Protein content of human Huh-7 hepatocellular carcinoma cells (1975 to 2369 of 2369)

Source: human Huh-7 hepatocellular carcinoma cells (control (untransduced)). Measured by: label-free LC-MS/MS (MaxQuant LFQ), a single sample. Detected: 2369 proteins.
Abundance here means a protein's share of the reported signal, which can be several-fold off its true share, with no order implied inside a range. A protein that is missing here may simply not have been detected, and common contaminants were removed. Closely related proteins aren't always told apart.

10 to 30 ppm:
gene	protein_name
AARS2	Alanine--tRNA ligase, mitochondrial
AARSD1	Alanyl-tRNA editing protein Aarsd1
ACAA2	3-ketoacyl-CoA thiolase, mitochondrial
ACAD10	Acyl-CoA dehydrogenase family member 10
ACO2	Aconitate hydratase, mitochondrial
ACOT9	Acyl-coenzyme A thioesterase 9, mitochondrial
ACOX1	Peroxisomal acyl-coenzyme A oxidase 1
ACP2	Lysosomal acid phosphatase
AGL	Glycogen debranching enzyme
AKAP8	A-kinase anchor protein 8
ALDH6A1	Methylmalonate-semialdehyde/malonate-semialdehyde dehydrogenase [acylating], mitochondrial
ARIH2	E3 ubiquitin-protein ligase ARIH2
ASL	Argininosuccinate lyase
BCL7B	B-cell CLL/lymphoma 7 protein family member B
BICD2	Protein bicaudal D homolog 2
BSDC1	BSD domain-containing protein 1
CCDC12	Coiled-coil domain-containing protein 12
CDK11B	Cyclin-dependent kinase 11B
CEP43	Centrosomal protein 43
CFAP20	Cilia- and flagella-associated protein 20
CIAO2B	Cytosolic iron-sulfur assembly component 2B
COG4	Conserved oligomeric Golgi complex subunit 4
COQ9	Ubiquinone biosynthesis protein COQ9, mitochondrial
CPS1	Carbamoyl-phosphate synthase [ammonia], mitochondrial
CRIP1	Cysteine-rich protein 1
CRK	Adapter molecule crk
CTR9	RNA polymerase-associated protein CTR9 homolog
CWC15	Spliceosome-associated protein CWC15 homolog
DCPS	m7GpppX diphosphatase
DCXR	L-xylulose reductase
DDX41	Probable ATP-dependent RNA helicase DDX41
DDX50	ATP-dependent RNA helicase DDX50
DEK	Protein DEK
DFFA	DNA fragmentation factor subunit alpha
DNAJC3	DnaJ homolog subfamily C member 3
DNMT1	DNA (cytosine-5)-methyltransferase 1
DNTTIP2	Deoxynucleotidyltransferase terminal-interacting protein 2
DPY19L1	Protein C-mannosyl-transferase DPY19L1
DRAP1	Dr1-associated corepressor
DUT	Deoxyuridine 5'-triphosphate nucleotidohydrolase, mitochondrial
EDC3	Enhancer of mRNA-decapping protein 3
EIF2AK2	Interferon-induced, double-stranded RNA-activated protein kinase
EIF2B1	Translation initiation factor eIF2B subunit alpha
EIF2B4	Translation initiation factor eIF2B subunit delta
EXOSC3	Exosome complex component RRP40
EXOSC6	Exosome complex component MTR3
FTO	Alpha-ketoglutarate-dependent dioxygenase FTO
FXR2	RNA-binding protein FXR2
GALNT4	Polypeptide N-acetylgalactosaminyltransferase 4
GIPC1	PDZ domain-containing protein GIPC1
GNL2	Nucleolar GTP-binding protein 2
GNPDA2	Glucosamine-6-phosphate deaminase 2
GRK2	Beta-adrenergic receptor kinase 1
GRWD1	Glutamate-rich WD repeat-containing protein 1
GSR	Glutathione reductase, mitochondrial
GTF2E1	General transcription factor IIE subunit 1
HBS1L	HBS1-like protein
HDHD3	Haloacid dehalogenase-like hydrolase domain-containing protein 3
HEXA	Beta-hexosaminidase subunit alpha
HGD	Homogentisate 1,2-dioxygenase
HMBS	Porphobilinogen deaminase
HPRT1	Hypoxanthine-guanine phosphoribosyltransferase
HYPK	Huntingtin-interacting protein K
IMPA2	Inositol monophosphatase 2
KLC2	Kinesin light chain 2
KPNA3	Importin subunit alpha-4
LACTB2	Endoribonuclease LACTB2
LEO1	RNA polymerase-associated protein LEO1
LIG3	DNA ligase 3
LLPH	Protein LLP homolog
LRRFIP1	Leucine-rich repeat flightless-interacting protein 1
LSM3	U6 snRNA-associated Sm-like protein LSm3
LTA4H	Leukotriene A-4 hydrolase
LZIC	Protein LZIC
MAGEB2	Melanoma-associated antigen B2
MGME1	Mitochondrial genome maintenance exonuclease 1
MLF2	Myeloid leukemia factor 2
MRFAP1	MORF4 family-associated protein 1
MRPL18	Large ribosomal subunit protein uL18m
MRPL38	Large ribosomal subunit protein mL38
MRPL4	Large ribosomal subunit protein uL4m
MRPL40	Large ribosomal subunit protein mL40
MRPL50	Large ribosomal subunit protein mL50
MRPS16	Small ribosomal subunit protein bS16m
MRPS21	Small ribosomal subunit protein bS21m
MRPS25	Small ribosomal subunit protein mS25
MRPS6	Small ribosomal subunit protein bS6m
MSH6	DNA mismatch repair protein Msh6
MTPN	Myotrophin
NAA10	N-alpha-acetyltransferase 10
NEU1	Sialidase-1
NHP2	H/ACA ribonucleoprotein complex subunit 2
NUCB1	Nucleobindin-1
NUCKS1	Nuclear ubiquitous casein and cyclin-dependent kinase substrate 1
NUP43	Nucleoporin Nup43
OAT	Ornithine aminotransferase, mitochondrial
OSBPL9	Oxysterol-binding protein-related protein 9
P0DOX5	Immunoglobulin gamma-1 heavy chain
PAPSS2	Bifunctional 3'-phosphoadenosine 5'-phosphosulfate synthase 2
PCM1	Pericentriolar material 1 protein
PELO	Protein pelota homolog
PGP	Glycerol-3-phosphate phosphatase
PHPT1	14 kDa phosphohistidine phosphatase
PLRG1	Pleiotropic regulator 1
PPAN	Suppressor of SWI4 1 homolog
PPIE	Peptidyl-prolyl cis-trans isomerase E
PPIG	Peptidyl-prolyl cis-trans isomerase G
PPIL4	Peptidyl-prolyl cis-trans isomerase-like 4
PPP1CB	Serine/threonine-protein phosphatase PP1-beta catalytic subunit
PPP1R12A	Protein phosphatase 1 regulatory subunit 12A
PPP2R1B	Serine/threonine-protein phosphatase 2A 65 kDa regulatory subunit A beta isoform
PQBP1	Polyglutamine-binding protein 1
PRC1	Protein regulator of cytokinesis 1
PRDX4	Peroxiredoxin-4
PRP4K	Serine/threonine-protein kinase PRP4 homolog
PSMD10	26S proteasome non-ATPase regulatory subunit 10
PSMG2	Proteasome assembly chaperone 2
RAB3A	Ras-related protein Rab-3A
RAD50	DNA repair protein RAD50
RAP1GDS1	Rap1 GTPase-GDP dissociation stimulator 1
RBM26	RNA-binding protein 26
RBM28	RNA-binding protein 28
RBM34	RNA-binding protein 34
RBP2	Retinol-binding protein 2
RHEB	GTP-binding protein Rheb
RHOC	Rho-related GTP-binding protein RhoC
RNF114	E3 ubiquitin-protein ligase RNF114
RPS27L	Ribosomal protein eS27-like
RRP1B	Ribosomal RNA processing protein 1 homolog B
SGTB	Small glutamine-rich tetratricopeptide repeat-containing protein beta
SKIC8	Superkiller complex protein 8
SMARCB1	SWI/SNF-related matrix-associated actin-dependent regulator of chromatin subfamily B member 1
SPOUT1	28S rRNA (uridine-N(3))-methyltransferase
TACC3	Transforming acidic coiled-coil-containing protein 3
TCAF1	TRPM8 channel-associated factor 1
TCEA1	Transcription elongation factor A protein 1
THOC5	THO complex subunit 5
THOC6	THO complex subunit 6
TNKS1BP1	182 kDa tankyrase-1-binding protein
TP53BP1	TP53-binding protein 1
TPM1	Tropomyosin alpha-1 chain
TUBB2A	Tubulin beta-2A chain
TXNDC9	Thioredoxin domain-containing protein 9
UBQLN2	Ubiquilin-2
USP22	Ubiquitin carboxyl-terminal hydrolase 22
UTP14A	U3 small nucleolar RNA-associated protein 14 homolog A
UTP15	U3 small nucleolar RNA-associated protein 15 homolog
WASL	Actin nucleation-promoting factor WASL
WDR26	WD repeat-containing protein 26
WDR36	WD repeat-containing protein 36
WDR75	WD repeat-containing protein 75
WTAP	Pre-mRNA-splicing regulator WTAP
XRCC1	DNA repair protein XRCC1
YBX3	Y-box-binding protein 3
YJU2	Splicing factor YJU2
ZC3H11A	Zinc finger CCCH domain-containing protein 11A
ZNF638	Zinc finger protein 638
ZPR1	Zinc finger protein ZPR1

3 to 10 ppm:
symbol	protein
AAMP	Angio-associated migratory cell protein
ABCF2	ATP-binding cassette sub-family F member 2
ABHD5	1-acylglycerol-3-phosphate O-acyltransferase ABHD5
ACADM	Medium-chain specific acyl-CoA dehydrogenase, mitochondrial
ACADSB	Short/branched chain specific acyl-CoA dehydrogenase, mitochondrial
ACO1	Cytoplasmic aconitate hydratase
ACSS2	Acetyl-coenzyme A synthetase, cytoplasmic
ACSS3	Acyl-CoA synthetase short-chain family member 3, mitochondrial
ACTR10	Actin-related protein 10
ADI1	Acireductone dioxygenase
AGMAT	Guanidino acid hydrolase, mitochondrial
AK6	Adenylate kinase isoenzyme 6
ALDH16A1	Aldehyde dehydrogenase family 16 member A1
ALDH4A1	Delta-1-pyrroline-5-carboxylate dehydrogenase, mitochondrial
ALDH9A1	4-trimethylaminobutyraldehyde dehydrogenase
ANKFY1	Rabankyrin-5
ANP32E	Acidic leucine-rich nuclear phosphoprotein 32 family member E
ARL3	ADP-ribosylation factor-like protein 3
ARSB	Arylsulfatase B
ASH2L	Set1/Ash2 histone methyltransferase complex subunit ASH2
ASS1	Argininosuccinate synthase
ATP6V1D	V-type proton ATPase subunit D
BCKDHB	2-oxoisovalerate dehydrogenase subunit beta, mitochondrial
BLVRB	Flavin reductase (NADPH)
BOP1	Ribosome biogenesis protein BOP1
BRCC3	Lys-63-specific deubiquitinase BRCC36
BUD31	Protein BUD31 homolog
CARHSP1	Calcium-regulated heat-stable protein 1
CASP8	Caspase-8
CCDC25	Coiled-coil domain-containing protein 25
CLNS1A	Methylosome subunit pICln
CNOT7	CCR4-NOT transcription complex subunit 7
COA6	Cytochrome c oxidase assembly factor 6 homolog
COG2	Conserved oligomeric Golgi complex subunit 2
COL2A1	Collagen alpha-1(II) chain
CORO2A	Coronin-2A
COX17	Cytochrome c oxidase copper chaperone
CSNK1A1L	Casein kinase I isoform alpha-like
CSNK2A2	Casein kinase II subunit alpha'
CST3	Cystatin-C
CTSZ	Cathepsin Z
CUL4A	Cullin-4A
DARS2	Aspartate--tRNA ligase, mitochondrial
DDAH1	N(G),N(G)-dimethylarginine dimethylaminohydrolase 1
DEGS1	Sphingolipid delta(4)-desaturase DES1
DLGAP4	Disks large-associated protein 4
DNAJC2	DnaJ homolog subfamily C member 2
DPH5	Diphthine methyl ester synthase
DRG2	Developmentally-regulated GTP-binding protein 2
DYNLL2	Dynein light chain 2, cytoplasmic
ECHDC3	Enoyl-CoA hydratase domain-containing protein 3, mitochondrial
ECI1	Enoyl-CoA delta isomerase 1, mitochondrial
EIF2B3	Translation initiation factor eIF2B subunit gamma
ENDOG	Endonuclease G, mitochondrial
ENOPH1	Enolase-phosphatase E1
ENSA	Alpha-endosulfine
EPHX2	Bifunctional epoxide hydrolase 2
ETHE1	Persulfide dioxygenase ETHE1, mitochondrial
EXOSC7	Exosome complex component RRP42
FAM120A	Constitutive coactivator of PPAR-gamma-like protein 1
GAK	Cyclin-G-associated kinase
GALE	UDP-glucose 4-epimerase
GAS2	Growth arrest-specific protein 2
GATM	Glycine amidinotransferase, mitochondrial
GID8	Glucose-induced degradation protein 8 homolog
GINS3	DNA replication complex GINS protein PSF3
GLUL	Glutamine synthetase
GNL3	Guanine nucleotide-binding protein-like 3
GSTA2	Glutathione S-transferase A2
GSTM2	Glutathione S-transferase Mu 2
GTF3C1	General transcription factor 3C polypeptide 1
H3C1	Histone H3.1
HDAC6	Protein deacetylase HDAC6
HEXB	Beta-hexosaminidase subunit beta
HIBADH	3-hydroxyisobutyrate dehydrogenase, mitochondrial
HIBCH	3-hydroxyisobutyryl-CoA hydrolase, mitochondrial
HIF1AN	Hypoxia-inducible factor 1-alpha inhibitor
HRAS	GTPase HRas
HTATSF1	17S U2 SnRNP complex component HTATSF1
IVD	Isovaleryl-CoA dehydrogenase, mitochondrial
LAMTOR2	Ragulator complex protein LAMTOR2
LARS2	Leucine--tRNA ligase, mitochondrial
LIMS1	LIM and senescent cell antigen-like-containing domain protein 1
LMBRD2	G-protein coupled receptor-associated protein LMBRD2
LSM2	U6 snRNA-associated Sm-like protein LSm2
LSM7	U6 snRNA-associated Sm-like protein LSm7
LUC7L	Putative RNA-binding protein Luc7-like 1
MAPK9	Mitogen-activated protein kinase 9
MAPRE2	Microtubule-associated protein RP/EB family member 2
MAT2B	Methionine adenosyltransferase 2 subunit beta
MBD3	Methyl-CpG-binding domain protein 3
MCAM	Cell surface glycoprotein MUC18
METAP1	Methionine aminopeptidase 1
METTL3	N(6)-adenosine-methyltransferase catalytic subunit METTL3
MFAP1	Microfibrillar-associated protein 1
MOB4	MOB-like protein phocein
MRE11	Double-strand break repair protein MRE11
MRPL14	Large ribosomal subunit protein uL14m
MRPL20	Large ribosomal subunit protein bL20m
MRPL23	Large ribosomal subunit protein uL23m
MRPL28	Large ribosomal subunit protein bL28m
MRPL47	Large ribosomal subunit protein uL29m
MRPL54	Large ribosomal subunit protein mL54
MRPS14	Small ribosomal subunit protein uS14m
MRPS33	Small ribosomal subunit protein mS33
MTHFD1	C-1-tetrahydrofolate synthase, cytoplasmic
MYG1	MYG1 exonuclease
NAA25	N-alpha-acetyltransferase 25, NatB auxiliary subunit
NAPRT	Nicotinate phosphoribosyltransferase
NARS1	Asparagine--tRNA ligase, cytoplasmic
NBAS	NBAS subunit of NRZ tethering complex
NCBP3	Nuclear cap-binding protein subunit 3
NEDD4L	E3 ubiquitin-protein ligase NEDD4-like
NELFE	Negative elongation factor E
NENF	Neudesin
NFS1	Cysteine desulfurase
NIFK	MKI67 FHA domain-interacting nucleolar phosphoprotein
NIPSNAP2	Protein NipSnap homolog 2
NLN	Neurolysin, mitochondrial
NOP10	H/ACA ribonucleoprotein complex subunit 3
NOP53	Ribosome biogenesis protein NOP53
NTPCR	Cancer-related nucleoside-triphosphatase
NUDCD1	NudC domain-containing protein 1
OSTF1	Osteoclast-stimulating factor 1
PAAF1	Proteasomal ATPase-associated factor 1
PAFAH1B2	Platelet-activating factor acetylhydrolase IB subunit alpha2
PCID2	PCI domain-containing protein 2
PCK2	Phosphoenolpyruvate carboxykinase [GTP], mitochondrial
PDAP1	28 kDa heat- and acid-stable phosphoprotein
PEF1	Peflin
PIN4	Peptidyl-prolyl cis-trans isomerase NIMA-interacting 4
PITRM1	Presequence protease, mitochondrial
PLPBP	Pyridoxal phosphate homeostasis protein
PLXNB1	Plexin-B1
PM20D2	Xaa-Arg dipeptidase
PNPT1	Polyribonucleotide nucleotidyltransferase 1, mitochondrial
POLD1	DNA polymerase delta catalytic subunit
POLR2H	DNA-directed RNA polymerases I, II, and III subunit RPABC3
PPARD	Peroxisome proliferator-activated receptor delta
PPIH	Peptidyl-prolyl cis-trans isomerase H
PPIL1	Peptidyl-prolyl cis-trans isomerase-like 1
PPIL3	Peptidyl-prolyl cis-trans isomerase-like 3
PPME1	Protein phosphatase methylesterase 1
PPP1CC	Serine/threonine-protein phosphatase PP1-gamma catalytic subunit
PPP3R1	Calcineurin subunit B type 1
PRCP	Lysosomal Pro-X carboxypeptidase
PRPF3	U4/U6 small nuclear ribonucleoprotein Prp3
PRPF38A	Pre-mRNA-splicing factor 38A
PSME3IP1	PSME3-interacting protein
PSME4	Proteasome activator complex subunit 4
PUDP	Pseudouridine-5'-phosphatase
PYM1	Partner of Y14 and mago
RAD1	Cell cycle checkpoint protein RAD1
RANBP3	Ran-binding protein 3
RARS2	Probable arginine--tRNA ligase, mitochondrial
RBBP9	Serine hydrolase RBBP9
RBFOX2	RNA binding protein fox-1 homolog 2
RCOR3	REST corepressor 3
RDH10	Retinol dehydrogenase 10
RELA	Transcription factor p65
RIDA	2-iminobutanoate/2-iminopropanoate deaminase
RMND5A	E3 ubiquitin-protein transferase RMND5A
RNF40	E3 ubiquitin-protein ligase BRE1B
RO60	RNA-binding protein RO60
SART1	U4/U6.U5 tri-snRNP-associated protein 1
SCLY	Selenocysteine lyase
SCOC	Short coiled-coil protein
SDCBP	Syntenin-1
SEPHS1	Selenide, water dikinase 1
SEPSECS	O-phosphoseryl-tRNA(Sec) selenium transferase
SEPTIN10	Septin-10
SERPING1	Plasma protease C1 inhibitor
SHMT1	Serine hydroxymethyltransferase, cytosolic
SLC20A1	Sodium-dependent phosphate transporter 1
SMNDC1	Survival of motor neuron-related-splicing factor 30
SMS	Spermine synthase
SPRYD4	SPRY domain-containing protein 4
SRA1	Steroid receptor RNA activator 1
SRM	Spermidine synthase
SRPK1	SRSF protein kinase 1
SULT1A4	Sulfotransferase 1A4
TBC1D13	TBC1 domain family member 13
TERF2IP	Telomeric repeat-binding factor 2-interacting protein 1
TFIP11	Tuftelin-interacting protein 11
THOC3	THO complex subunit 3
TLE1	Transducin-like enhancer protein 1
TRIP6	Thyroid receptor-interacting protein 6
TST	Thiosulfate sulfurtransferase
TUBB3	Tubulin beta-3 chain
TUBG2	Tubulin gamma-2 chain
TXLNA	Alpha-taxilin
TXNRD2	Thioredoxin reductase 2, mitochondrial
UBE4A	Ubiquitin conjugation factor E4 A
UCHL3	Ubiquitin carboxyl-terminal hydrolase isozyme L3
UHRF1	E3 ubiquitin-protein ligase UHRF1
USP15	Ubiquitin carboxyl-terminal hydrolase 15
UTP6	U3 small nucleolar RNA-associated protein 6 homolog
WDR48	WD repeat-containing protein 48
WDR77	Methylosome protein WDR77
WNK1	Serine/threonine-protein kinase WNK1
YAP1	Transcriptional coactivator YAP1
YTHDC1	YTH domain-containing protein 1
ZC3H18	Zinc finger CCCH domain-containing protein 18
ZFR	Zinc finger RNA-binding protein
ZNF207	BUB3-interacting and GLEBS motif-containing protein ZNF207

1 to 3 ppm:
symbol	name
ABAT	4-aminobutyrate aminotransferase, mitochondrial
ANXA1	Annexin A1
ANXA3	Annexin A3
CCDC124	Coiled-coil domain-containing protein 124
DBR1	Lariat debranching enzyme
DENR	Density-regulated protein
DNPEP	Aspartyl aminopeptidase
ERAP1	Endoplasmic reticulum aminopeptidase 1
FADD	FAS-associated death domain protein
FAH	Fumarylacetoacetase
GNPDA1	Glucosamine-6-phosphate deaminase 1
GOLT1B	Vesicle transport protein GOT1B
GSTM3	Glutathione S-transferase Mu 3
GYS1	Glycogen [starch] synthase, muscle
HARS1	Histidine--tRNA ligase, cytoplasmic
LRRC40	Leucine-rich repeat-containing protein 40
MANF	Mesencephalic astrocyte-derived neurotrophic factor
MCTS1	Malignant T-cell-amplified sequence 1
MMUT	Methylmalonyl-CoA mutase, mitochondrial
NAGLU	Alpha-N-acetylglucosaminidase
NRDC	Nardilysin
OGDH	2-oxoglutarate dehydrogenase complex component E1
OGFR	Opioid growth factor receptor
PAPSS1	Bifunctional 3'-phosphoadenosine 5'-phosphosulfate synthase 1
PCBD1	Pterin-4-alpha-carbinolamine dehydratase
POFUT2	GDP-fucose protein O-fucosyltransferase 2
PPT2	Lysosomal thioesterase PPT2
PREP	Prolyl endopeptidase
PSMG1	Proteasome assembly chaperone 1
SAE1	SUMO-activating enzyme subunit 1
THOP1	Thimet oligopeptidase

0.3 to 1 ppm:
gene	protein
TTC38	Tetratricopeptide repeat protein 38